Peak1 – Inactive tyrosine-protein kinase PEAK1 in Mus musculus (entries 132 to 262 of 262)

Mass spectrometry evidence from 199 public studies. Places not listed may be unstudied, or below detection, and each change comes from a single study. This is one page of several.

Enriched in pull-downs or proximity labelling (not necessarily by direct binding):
• PROX1 pull-down vs IgG control, with benzonase — benzonase-treated chromatin immunoprecipitates from formaldehyde-crosslinked liver of C57BL/6N mice — quantified only in PROX1 (n=4)
• PSD-targeted TurboID vs no TurboID — streptavidin pull-downs from somatosensory cortex of Tlx3-Cre mice (layer 5 IT neurons) — quantified only in Tlx3 PSD (n=2)
• PSD-targeted TurboID vs no TurboID — streptavidin pull-downs from somatosensory cortex of Sim1-Cre mice (layer 5 PT neurons) — quantified only in Sim1 PSD (n=2)
• Hic-5-BirA* pull-down vs BirA* empty vector pull-down — streptavidin pull-downs of nuclear fractions from mouse squamous cell carcinoma cells expressing FAK — 15× (n=3)

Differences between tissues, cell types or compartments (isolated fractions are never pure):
• GFP-positive interneurons vs GFP-negative cells, both sham — Mus musculus — 2× lower (n=6)
• lung vs liver, ZT7 — Mus musculus nuclear extract — 2.6× higher (n=3)
• lung vs liver, ZT10 — Mus musculus nuclear extract — 4.7× higher (n=3)
• podocytes vs endothelial cells — Mus musculus — 8.5× lower (n=5)

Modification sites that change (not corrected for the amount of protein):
• S1000 phosphorylation (Q69Z38): 32 °C vs 37 °C, both in 350 mOsm/l medium — quiescent primary lung fibroblasts from mice, grown to confluence in culture — 1.4× lower (n=2)
• S1050 phosphorylation (Q69Z38): Fgfr2 lacking exon 18 vs full-length Fgfr2 — mouse NMuMG mammary epithelial cells stably expressing the indicated construct — 3.3× higher (n=4)
• S1050 phosphorylation (Q69Z38): Fgfr2 lacking exon 18 fused to Bicc1 vs full-length Fgfr2 fused to Bicc1 — mouse NMuMG mammary epithelial cells stably expressing the indicated construct — 2.4× higher (n=3)
• S1203 phosphorylation (Q69Z38): TNF vs untreated, both insulin-stimulated — mouse 3T3-L1 adipocytes differentiated in culture — 1.8× higher (n=4)
• S1203 phosphorylation (Q69Z38): TNF vs untreated, both unstimulated — mouse 3T3-L1 adipocytes differentiated in culture — 1.8× higher (n=4)
• S1203 phosphorylation (Q69Z38): 1-NM-PP1 vs DMSO pretreatment, both with 4OHT induction — Erk1-knockout, Erk2-null mouse embryonic stem cells expressing analogue-sensitive Erk2 Q103A and inducible cRAF-ErT2 — 1.5× higher (n=3)
• S1203 phosphorylation (Q69Z38): 32 °C vs 37 °C, both in 350 mOsm/l medium — quiescent primary lung fibroblasts from mice, grown to confluence in culture — 1.7× higher (n=2)
• S1203 and/or S1206 phosphorylation (Q69Z38): 30 min of epiblast-like cell induction vs untreated — mouse embryonic stem cells (E14TG2a) differentiated towards epiblast-like cells — 4.7× lower (n=4)
• S1203 and/or S1206 phosphorylation (Q69Z38): 72 h of epiblast-like cell induction vs untreated — mouse embryonic stem cells (E14TG2a) differentiated towards epiblast-like cells — 5.9× lower (n=4)
• S1206 phosphorylation (Q69Z38): TNF vs untreated, both insulin-stimulated — mouse 3T3-L1 adipocytes differentiated in culture — 1.9× higher (n=4)
• S1206 phosphorylation (Q69Z38): TNF vs untreated, both unstimulated — mouse 3T3-L1 adipocytes differentiated in culture — 1.8× higher (n=4)
• S1206 phosphorylation (Q69Z38): Slk shRNA knockdown vs control lentivirus — cultured primary cortical neurons from mouse embryos, transduced with lentivirus — 1.4× lower (n=5)
• S1206 phosphorylation (Q69Z38): 1-NM-PP1 vs DMSO pretreatment, both with 4OHT induction — Erk1-knockout, Erk2-null mouse embryonic stem cells expressing analogue-sensitive Erk2 Q103A and inducible cRAF-ErT2 — 1.5× higher (n=3)
• S1206 phosphorylation (Q69Z38): high KCl (56 mM, 5 min) vs low KCl (5.6 mM, 5 min) — cultured hippocampal neurons from mouse embryos (DIV21) — 2× lower (n=4)
• S1206 phosphorylation (Q69Z38): 32 °C vs 37 °C, both in 350 mOsm/l medium — quiescent primary lung fibroblasts from mice, grown to confluence in culture — 1.7× higher (n=2)
• S1206 phosphorylation (Q69Z38): day 3 vs day 1 after plating, Erk1 R84H — mouse NIH3T3 cell clones stably expressing human Erk1 — 3.6× lower (n=3)
• S1206 phosphorylation (Q69Z38): BVD-523 vs no inhibitor, Erk1 R84S, day 3 — mouse NIH3T3 cell clones stably expressing human Erk1 — 3.3× lower (n=3)
• S1206 phosphorylation (Q69Z38): full-length Fgfr2 overexpression vs GFP — mouse NMuMG mammary epithelial cells stably expressing the indicated construct — 1.8× higher (n=4)
• S1206 phosphorylation (Q69Z38): Fgfr2 lacking exon 18 overexpression vs GFP — mouse NMuMG mammary epithelial cells stably expressing the indicated construct — 2.8× higher (n=4)
• S1206 phosphorylation (Q69Z38): Fgfr2 lacking exon 18 vs full-length Fgfr2 — mouse NMuMG mammary epithelial cells stably expressing the indicated construct — 1.5× higher (n=4)
• S1206 phosphorylation (Q69Z38): Fgfr2 lacking exon 18 fused to Bicc1 vs full-length Fgfr2 fused to Bicc1 — mouse NMuMG mammary epithelial cells stably expressing the indicated construct — 1.5× higher (n=3)
• S1239 phosphorylation (Q69Z38): full-length Fgfr2 overexpression vs GFP — mouse NMuMG mammary epithelial cells stably expressing the indicated construct — 1.7× higher (n=4)
• S1239 phosphorylation (Q69Z38): Fgfr2 lacking exon 18 overexpression vs GFP — mouse NMuMG mammary epithelial cells stably expressing the indicated construct — 3.4× higher (n=4)
• S1239 phosphorylation (Q69Z38): Fgfr2 lacking exon 18 vs full-length Fgfr2 — mouse NMuMG mammary epithelial cells stably expressing the indicated construct — 2× higher (n=4)
• S1239 phosphorylation (Q69Z38): Fgfr2 lacking exon 18 fused to Bicc1 vs full-length Fgfr2 fused to Bicc1 — mouse NMuMG mammary epithelial cells stably expressing the indicated construct — 1.9× higher (n=3)
• S1410 phosphorylation (Q69Z38): JAK2 V617F vs wild-type JAK2, both untreated — mouse Ba/F3 pro-B cells expressing JAK2 — 2.5× lower (n=4)
• S1410 phosphorylation (Q69Z38): EPO vs untreated, wild-type JAK2 — mouse Ba/F3 pro-B cells expressing JAK2 — 2.9× lower (n=4)
• S282 phosphorylation (Q69Z38): chronic insulin vs untreated, both insulin-stimulated — mouse 3T3-L1 adipocytes differentiated in culture — 2× higher (n=4)
• S282 phosphorylation (Q69Z38): TNF vs untreated, both insulin-stimulated — mouse 3T3-L1 adipocytes differentiated in culture — 1.6× higher (n=4)
• S282 phosphorylation (Q69Z38): TNF vs untreated, both unstimulated — mouse 3T3-L1 adipocytes differentiated in culture — 1.5× higher (n=4)
• S282 phosphorylation (Q69Z38): JAK2 V617F vs wild-type JAK2, both untreated — mouse Ba/F3 pro-B cells expressing JAK2 — 1.7× lower (n=4)
• S282 phosphorylation (UID44618): 0.1 Gy X-rays vs unirradiated, 0.5 h after irradiation — mouse IB10 embryonic stem cells — 1.7× lower (n=6)
• S282 phosphorylation (Q69Z38): 32 °C vs 37 °C, both in 350 mOsm/l medium — quiescent primary lung fibroblasts from mice, grown to confluence in culture — 1.5× higher (n=2)
• S282 phosphorylation (Q69Z38): full-length Fgfr2 overexpression vs GFP — mouse NMuMG mammary epithelial cells stably expressing the indicated construct — 1.8× higher (n=4)
• S282 phosphorylation (Q69Z38): Fgfr2 lacking exon 18 overexpression vs GFP — mouse NMuMG mammary epithelial cells stably expressing the indicated construct — 3.2× higher (n=4)
• S282 phosphorylation (Q69Z38): Fgfr2 lacking exon 18 vs full-length Fgfr2 — mouse NMuMG mammary epithelial cells stably expressing the indicated construct — 1.8× higher (n=4)
• S282 phosphorylation (Q69Z38): Fgfr2 lacking exon 18 fused to Bicc1 vs full-length Fgfr2 fused to Bicc1 — mouse NMuMG mammary epithelial cells stably expressing the indicated construct — 1.6× higher (n=3)
• S390 phosphorylation (Q69Z38): HBSS starvation (1 h) vs fed DMEM, in ULK1-re-expressing cells — ULK1/ULK2 double knockout mouse embryonic fibroblasts — 1.5× higher (n=5)
• S504 phosphorylation (Q69Z38): ruxolitinib and EPO vs EPO alone, wild-type JAK2 — mouse Ba/F3 pro-B cells expressing JAK2 — 1.9× higher (n=4)
• S504 phosphorylation (Q69Z38): Fgfr2 lacking exon 18 overexpression vs GFP — mouse NMuMG mammary epithelial cells stably expressing the indicated construct — quantified only in Fgfr2-dE18 (n=4)
• S504 phosphorylation (Q69Z38): Fgfr2 lacking exon 18 vs full-length Fgfr2 — mouse NMuMG mammary epithelial cells stably expressing the indicated construct — quantified only in Fgfr2-dE18 (n=4)
• S504 phosphorylation (Q69Z38): Fgfr2 lacking exon 18 fused to Bicc1 vs full-length Fgfr2 fused to Bicc1 — mouse NMuMG mammary epithelial cells stably expressing the indicated construct — 1.9× higher (n=3)
• S508 phosphorylation (Q69Z38): dexamethasone vs untreated, both unstimulated — mouse 3T3-L1 adipocytes differentiated in culture — 1.7× lower (n=4)
• S508 phosphorylation (Q69Z38): TNF vs untreated, both unstimulated — mouse 3T3-L1 adipocytes differentiated in culture — 2.4× higher (n=4)
• S565 phosphorylation (Q69Z38): MEK inhibitor vs DMSO — mouse Ba/F3 pro-B cells expressing JAK2 V617F — 1.7× lower (n=4)
• S565 phosphorylation (Q69Z38): 24 h of epiblast-like cell induction vs untreated — mouse embryonic stem cells (E14TG2a) differentiated towards epiblast-like cells — 4.2× higher (n=4)
• S565 phosphorylation (Q69Z38): high KCl (56 mM, 5 min) vs low KCl (5.6 mM, 5 min) — cultured hippocampal neurons from mouse embryos (DIV21) — 2.3× lower (n=4)
• S565 phosphorylation (Q69Z38): full-length Fgfr2 overexpression vs GFP — mouse NMuMG mammary epithelial cells stably expressing the indicated construct — 2.1× higher (n=4)
• S565 phosphorylation (Q69Z38): Fgfr2 lacking exon 18 overexpression vs GFP — mouse NMuMG mammary epithelial cells stably expressing the indicated construct — 5.6× higher (n=4)
• S565 phosphorylation (Q69Z38): Fgfr2 lacking exon 18 vs full-length Fgfr2 — mouse NMuMG mammary epithelial cells stably expressing the indicated construct — 2.6× higher (n=4)
• S565 and/or S569 phosphorylation (Q69Z38): BCNU and auranofin (2 h) vs untreated, both stimulated with insulin — 3T3-L1 adipocytes differentiated in culture from fibroblasts — 1.9× higher (n=4)
• S565+S569 phosphorylation (Q69Z38): TrkC D240A;D242A knock-in vs wild type — hippocampus of 4-week-old mice — 1.5× higher (n=4)
• S569 phosphorylation (Q69Z38): ruxolitinib and EPO vs EPO alone, wild-type JAK2 — mouse Ba/F3 pro-B cells expressing JAK2 — 1.6× lower (n=4)
• S569 phosphorylation (Q69Z38): Slk shRNA knockdown vs control lentivirus — cultured primary cortical neurons from mouse embryos, transduced with lentivirus — 1.4× lower (n=5)
• S569 phosphorylation (Q69Z38): 4OHT induction of cRAF-ErT2 (2 h) vs non-induced, both with DMSO — Erk1-knockout, Erk2-null mouse embryonic stem cells expressing analogue-sensitive Erk2 Q103A and inducible cRAF-ErT2 — 1.6× higher (n=3)
• S569 phosphorylation (Q69Z38): 1-NM-PP1 vs DMSO pretreatment, both with 4OHT induction — Erk1-knockout, Erk2-null mouse embryonic stem cells expressing analogue-sensitive Erk2 Q103A and inducible cRAF-ErT2 — 1.8× lower (n=3)
• S569 phosphorylation (Q69Z38): high KCl (56 mM, 5 min) vs low KCl (5.6 mM, 5 min) — cultured hippocampal neurons from mouse embryos (DIV21) — 1.5× lower (n=4)
• S569 phosphorylation (Q69Z38): pilocarpine-induced status epilepticus vs mock treatment, both 24 h after, diazepam given to both — hippocampus of adult male C57BL/6N mice — 1.4× higher (n=4)
• S569 phosphorylation (Q69Z38): full-length Fgfr2 overexpression vs GFP — mouse NMuMG mammary epithelial cells stably expressing the indicated construct — 2.7× higher (n=4)
• S569 phosphorylation (Q69Z38): Fgfr2 lacking exon 18 overexpression vs GFP — mouse NMuMG mammary epithelial cells stably expressing the indicated construct — 7.2× higher (n=4)
• S569 phosphorylation (Q69Z38): Fgfr2 lacking exon 18 vs full-length Fgfr2 — mouse NMuMG mammary epithelial cells stably expressing the indicated construct — 2.6× higher (n=4)
• S584 phosphorylation (Q69Z38): dexamethasone vs untreated, both insulin-stimulated — mouse 3T3-L1 adipocytes differentiated in culture — 1.6× lower (n=4)
• S584 phosphorylation (Q69Z38): TNF vs untreated, both insulin-stimulated — mouse 3T3-L1 adipocytes differentiated in culture — 1.8× higher (n=4)
• S584 phosphorylation (Q69Z38): TNF vs untreated, both unstimulated — mouse 3T3-L1 adipocytes differentiated in culture — 2.6× higher (n=4)
• S584 phosphorylation (Q69Z38): JAK2 V617F vs wild-type JAK2, both untreated — mouse Ba/F3 pro-B cells expressing JAK2 — 1.5× lower (n=4)
• S584 phosphorylation (Q69Z38): 72 h of epiblast-like cell induction vs untreated — mouse embryonic stem cells (E14TG2a) differentiated towards epiblast-like cells — 2.9× lower (n=4)
• S584 phosphorylation (Q69Z38): etoposide (0.5 µM, 4 h) vs untreated — mouse embryonic stem cells grown in SILAC medium — 1.5× lower (n=2)
• S584 phosphorylation (Q69Z38): high KCl (56 mM, 5 min) vs low KCl (5.6 mM, 5 min) — cultured hippocampal neurons from mouse embryos (DIV21) — 1.7× lower (n=4)
• S645 phosphorylation (Q69Z38): BVD-523 vs no inhibitor, Erk1 R84S, day 3 — mouse NIH3T3 cell clones stably expressing human Erk1 — 4.7× lower (n=3)
• S649 phosphorylation (Q69Z38): antimycin A vs untreated, both unstimulated — mouse 3T3-L1 adipocytes differentiated in culture — 3.4× lower (n=4)
• S691 phosphorylation (Q69Z38): high KCl (56 mM, 5 min) vs low KCl (5.6 mM, 5 min) — cultured hippocampal neurons from mouse embryos (DIV21) — 2.1× lower (n=4)
• S691 phosphorylation (Q69Z38): pilocarpine-induced status epilepticus vs mock treatment, both 24 h after, diazepam given to both — hippocampus of adult male C57BL/6N mice — 1.4× higher (n=4)
• S691 phosphorylation (Q69Z38): day 3 vs day 1 after plating, Erk1 R84H — mouse NIH3T3 cell clones stably expressing human Erk1 — 2.2× lower (n=3)
• S691 phosphorylation (Q69Z38): Fgfr2 lacking exon 18 fused to Bicc1 vs full-length Fgfr2 fused to Bicc1 — mouse NMuMG mammary epithelial cells stably expressing the indicated construct — 1.5× higher (n=3)
• S716 phosphorylation (Q69Z38): Slk shRNA knockdown vs control lentivirus — cultured primary cortical neurons from mouse embryos, transduced with lentivirus — 1.4× lower (n=5)
• S716 phosphorylation (Q69Z38): high KCl (56 mM, 5 min) vs low KCl (5.6 mM, 5 min) — cultured hippocampal neurons from mouse embryos (DIV21) — 2.3× lower (n=4)
• S722 phosphorylation (Q69Z38): Fgfr2 lacking exon 18 overexpression vs GFP — mouse NMuMG mammary epithelial cells stably expressing the indicated construct — quantified only in Fgfr2-dE18 (n=4)
• S722 phosphorylation (Q69Z38): Fgfr2 lacking exon 18 vs full-length Fgfr2 — mouse NMuMG mammary epithelial cells stably expressing the indicated construct — quantified only in Fgfr2-dE18 (n=4)
• S722 phosphorylation (Q69Z38): Fgfr2 lacking exon 18 fused to Bicc1 vs full-length Fgfr2 fused to Bicc1 — mouse NMuMG mammary epithelial cells stably expressing the indicated construct — 1.7× higher (n=3)
• S727 phosphorylation (Q69Z38): Ybx1 shRNA knockdown vs non-targeting shRNA — mouse Ba/F3 pro-B cells expressing JAK2 V617F — 1.6× lower (n=4)
• S786 phosphorylation (Q69Z38): 450 mOsm/l medium vs 350 mOsm/l control, both at 37 °C — quiescent primary lung fibroblasts from mice, grown to confluence in culture — 1.3× higher (n=2)
• S786 phosphorylation (Q69Z38): 32 °C vs 37 °C, both in 350 mOsm/l medium — quiescent primary lung fibroblasts from mice, grown to confluence in culture — 1.4× higher (n=2)
• S791 phosphorylation (Q69Z38): 32 °C vs 37 °C, both in 350 mOsm/l medium — quiescent primary lung fibroblasts from mice, grown to confluence in culture — 1.3× higher (n=2)
• S818 phosphorylation (Q69Z38): Fgfr2 lacking exon 18 fused to Bicc1 vs full-length Fgfr2 fused to Bicc1 — mouse NMuMG mammary epithelial cells stably expressing the indicated construct — 2.1× lower (n=3)
• S825 phosphorylation (Q69Z38): Fgfr2 lacking exon 18 overexpression vs GFP — mouse NMuMG mammary epithelial cells stably expressing the indicated construct — 5.2× higher (n=4)
• S825 phosphorylation (Q69Z38): Fgfr2 lacking exon 18 fused to Bicc1 vs full-length Fgfr2 fused to Bicc1 — mouse NMuMG mammary epithelial cells stably expressing the indicated construct — 2× higher (n=3)
• S836 phosphorylation (Q69Z38): antimycin A vs untreated, both insulin-stimulated — mouse 3T3-L1 adipocytes differentiated in culture — 14× lower (n=4)
• S836 phosphorylation (Q69Z38): day 3 vs day 1 after plating, wild-type Erk1 — mouse NIH3T3 cell clones stably expressing human Erk1 — 4× lower (n=3)
• S852 phosphorylation (Q69Z38): ruxolitinib and EPO vs EPO alone, wild-type JAK2 — mouse Ba/F3 pro-B cells expressing JAK2 — 1.6× lower (n=4)
• S852 phosphorylation (Q69Z38): Ybx1 shRNA knockdown vs non-targeting shRNA — mouse Ba/F3 pro-B cells expressing JAK2 V617F — 1.5× higher (n=4)
• S897 phosphorylation (Q69Z38): 32 °C vs 37 °C, both in 350 mOsm/l medium — quiescent primary lung fibroblasts from mice, grown to confluence in culture — 1.5× lower (n=2)
• S901 phosphorylation (Q69Z38): BVD-523 vs no inhibitor, Erk1 R84S, day 3 — mouse NIH3T3 cell clones stably expressing human Erk1 — 2.9× lower (n=3)
• T1141 phosphorylation (Q69Z38): TNF vs untreated, both insulin-stimulated — mouse 3T3-L1 adipocytes differentiated in culture — 3.3× higher (n=4)
• T1141 phosphorylation (Q69Z38): TNF vs untreated, both unstimulated — mouse 3T3-L1 adipocytes differentiated in culture — 3.1× higher (n=4)
• T1141 phosphorylation (Q69Z38): ruxolitinib and EPO vs EPO alone, wild-type JAK2 — mouse Ba/F3 pro-B cells expressing JAK2 — 2.4× higher (n=4)
• T1141 phosphorylation (Q69Z38): 32 °C vs 37 °C, both in 350 mOsm/l medium — quiescent primary lung fibroblasts from mice, grown to confluence in culture — 1.7× higher (n=2)
• T1141 phosphorylation (Q69Z38): Fgfr2 lacking exon 18 vs full-length Fgfr2 — mouse NMuMG mammary epithelial cells stably expressing the indicated construct — 2.5× higher (n=4)
• T1141 phosphorylation (Q69Z38): Fgfr2 lacking exon 18 fused to Bicc1 vs full-length Fgfr2 fused to Bicc1 — mouse NMuMG mammary epithelial cells stably expressing the indicated construct — 1.8× higher (n=3)
• T1154 phosphorylation (Q69Z38): day 3 vs day 1 after plating, Erk1 R84H — mouse NIH3T3 cell clones stably expressing human Erk1 — 6.9× lower (n=3)
• T1154 phosphorylation (Q69Z38): BVD-523 vs no inhibitor, Erk1 R84S, day 3 — mouse NIH3T3 cell clones stably expressing human Erk1 — 7.2× lower (n=3)
• T294 phosphorylation (Q69Z38): Fgfr2 lacking exon 18 vs full-length Fgfr2 — mouse NMuMG mammary epithelial cells stably expressing the indicated construct — 3.8× higher (n=4)
• T507 phosphorylation (Q69Z38): TNF vs untreated, both insulin-stimulated — mouse 3T3-L1 adipocytes differentiated in culture — 2.4× higher (n=4)
• T507 phosphorylation (Q69Z38): dexamethasone vs untreated, both unstimulated — mouse 3T3-L1 adipocytes differentiated in culture — 1.7× lower (n=4)
• T507 phosphorylation (Q69Z38): TNF vs untreated, both unstimulated — mouse 3T3-L1 adipocytes differentiated in culture — 2.4× higher (n=4)
• T536 phosphorylation (Q69Z38): high KCl (56 mM, 5 min) vs low KCl (5.6 mM, 5 min) — cultured hippocampal neurons from mouse embryos (DIV21) — 1.9× lower (n=4)
• T692 phosphorylation (Q69Z38): TNF vs untreated, both insulin-stimulated — mouse 3T3-L1 adipocytes differentiated in culture — 2.7× higher (n=4)
• T778 phosphorylation (Q69Z38): dexamethasone vs untreated, both insulin-stimulated — mouse 3T3-L1 adipocytes differentiated in culture — 1.9× lower (n=4)
• T834 phosphorylation (Q69Z38): dexamethasone vs untreated, both unstimulated — mouse 3T3-L1 adipocytes differentiated in culture — 2.1× lower (n=4)
• T851 phosphorylation (Q69Z38): pilocarpine-induced status epilepticus vs mock treatment, both 4 h after, diazepam given to both — hippocampus of adult male C57BL/6N mice — 1.6× higher (n=4)
• Y1361 phosphotyrosine (Q69Z38): Fgfr2 lacking exon 18 vs full-length Fgfr2 — mouse NMuMG mammary epithelial cells stably expressing the indicated construct — 3× higher (n=3)
• Y463 phosphotyrosine (Q69Z38): Fgfr2 lacking exon 18 vs full-length Fgfr2 — mouse NMuMG mammary epithelial cells stably expressing the indicated construct — 2.4× higher (n=3)
• Y632 phosphorylation (Q69Z38): insulin (100 nM, 10 min) vs no insulin, in dexamethasone-treated cells — mouse 3T3-L1 adipocytes differentiated in culture — 1.8× higher (n=4)
• Y632 phosphorylation (Q69Z38): dexamethasone vs untreated, both insulin-stimulated — mouse 3T3-L1 adipocytes differentiated in culture — 1.8× higher (n=4)
• Y632 phosphorylation (Q69Z38): TNF vs untreated, both insulin-stimulated — mouse 3T3-L1 adipocytes differentiated in culture — 5.2× lower (n=4)
• Y632 phosphorylation (Q69Z38): TNF vs untreated, both unstimulated — mouse 3T3-L1 adipocytes differentiated in culture — 8.7× lower (n=4)
• Y632 phosphorylation (Q69Z38): HBSS starvation (1 h) vs fed DMEM, in ULK1-re-expressing cells — ULK1/ULK2 double knockout mouse embryonic fibroblasts — 2.5× lower (n=5)
• Y632 phosphorylation (Q69Z38): 450 mOsm/l medium vs 350 mOsm/l control, both at 37 °C — quiescent primary lung fibroblasts from mice, grown to confluence in culture — 2.2× higher (n=2)
• Y632 phosphorylation (Q69Z38): 32 °C vs 37 °C, both in 350 mOsm/l medium — quiescent primary lung fibroblasts from mice, grown to confluence in culture — 1.5× higher (n=2)
• Y632 phosphotyrosine (Q69Z38): Fgfr2 lacking exon 18 vs full-length Fgfr2 — mouse NMuMG mammary epithelial cells stably expressing the indicated construct — 2.7× lower (n=3)
• Y638 phosphorylation (Q69Z38): 4OHT induction of cRAF-ErT2 (2 h) vs non-induced, both with DMSO — Erk1-knockout, Erk2-null mouse embryonic stem cells expressing analogue-sensitive Erk2 Q103A and inducible cRAF-ErT2 — 1.4× higher (n=3)
• Y638 phosphotyrosine (Q69Z38): Fgfr2 lacking exon 18 vs full-length Fgfr2 — mouse NMuMG mammary epithelial cells stably expressing the indicated construct — 2.5× lower (n=3)
• Y662 phosphotyrosine (Q69Z38): Fgfr2 lacking exon 18 vs full-length Fgfr2 — mouse NMuMG mammary epithelial cells stably expressing the indicated construct — 2.3× lower (n=3)
• Y879 phosphotyrosine (Q69Z38): Fgfr2 lacking exon 18 vs full-length Fgfr2 — mouse NMuMG mammary epithelial cells stably expressing the indicated construct — 2.7× higher (n=3)